# Plasma metabolites in female mice with experimental autoimmune encephalomyelitis fed normal chow, vehicle-treated

Female mice were kept on a standard chow diet, immunized with the myelin peptide MOG35-55 to induce experimental autoimmune encephalomyelitis (EAE), a model of multiple sclerosis, and gavaged twice daily with vehicle until day 28 after immunization. Blood was taken by heart puncture under deep anaesthesia and the plasma analysed by hydrophilic-interaction LC-MS. This group is the untreated reference for the drug and diet comparisons.

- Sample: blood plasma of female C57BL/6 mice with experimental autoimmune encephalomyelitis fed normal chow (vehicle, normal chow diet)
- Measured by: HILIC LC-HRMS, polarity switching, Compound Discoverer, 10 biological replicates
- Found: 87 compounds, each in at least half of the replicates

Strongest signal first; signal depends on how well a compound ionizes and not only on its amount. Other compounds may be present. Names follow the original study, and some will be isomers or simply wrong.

- Creatine
- Lactic acid
- Leucine
- Indoxyl sulfate
- Valine
- Isoleucine
- Proline
- Phenylalanine
- Glycerophosphocholine
- Histidine
- Lysine
- Glutamine
- Creatinine
- Alanine
- Taurine
- Allantoin
- Hydroxyhippuric acid
- Uric acid
- Aminoisobutyric acid
- Citrulline
- Threonine
- Trimethyllysine
- Deoxycarnitine
- Dimethylarginine
- CAR 16:0
- 1-Methylhistidine
- Thiamine
- Arginine
- Tryptophan
- Histamine
- Pantothenic acid
- Ornithine
- Serine
- Tyrosine
- Hydroxyglutaric acid
- Succinic acid
- Glycolic acid
- N-Acetylglutamic acid
- 2-Oxoglutaric acid
- Urocanic acid
- Glycine
- N-Acetylserine
- Pyruvic acid
- 4-Hydroxyphenyllactic acid
- Asparagine
- Malic acid
- Hydroxyproline
- Nicotinamide N-oxide
- Indolelactic acid
- Equol
- Pseudouridine
- Ureidopropionic acid
- 7-Methylguanine
- Phosphocholine
- N-Acetylaspartic acid
- Glutamyl-Leucine
- N1-Acetylspermidine
- Glycitein
- 3-Hydroxy-3-methylglutaric acid
- Glutamyl-glutamine
- Kynurenine
- Hydroxybutyric acid
- AMP
- Kynurenic acid
- Cysteine-S-sulfate
- Uracil
- Thymidine
- S1P
- CAR 12:0
- Methionine sulfoxide
- N-Acetyltyrosine
- 2-Oxoadipic acid
- N8-Acetylspermidine
- 3-Methylhistidine
- Uridine
- Carnosine
- Anserine
- Glycerophosphate
- Aminoadipic acid
- Sphingosine
- Ferulic acid
- Prolylleucine
- CAR 10:0
- CAR 8:0
- Aspartic acid
- Hydroxypalmitic acid
- Maleamic acid

Creatine, lactate and the branched-chain amino acids lead the list, as expected for plasma. Indoxyl sulfate, a tryptophan breakdown product made by gut bacteria and the liver, also ranks high. The soy isoflavone glycitein, equol (made by gut bacteria from soy daidzein) and the plant phenolic ferulic acid come from the chow.